## VIT_13s0067g02930 Expansin in Vitis vinifera [A5BMT9]

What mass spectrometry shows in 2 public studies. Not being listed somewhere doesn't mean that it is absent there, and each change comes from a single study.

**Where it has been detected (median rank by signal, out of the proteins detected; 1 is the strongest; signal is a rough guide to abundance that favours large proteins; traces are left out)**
leaf petiole; #2200 of 3900 (1 study)
leaf petiole (Vitis vinifera with Grapevine red blotch virus); #2600 of 4000 (1 study)

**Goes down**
berry mesocarp of Niagara Rosada grapevine; post-veraison vs pre-veraison: 1.8-fold (n=3)
berry mesocarp of Niagara Rosada grapevine; post-veraison vs veraison: 1.5-fold (n=3)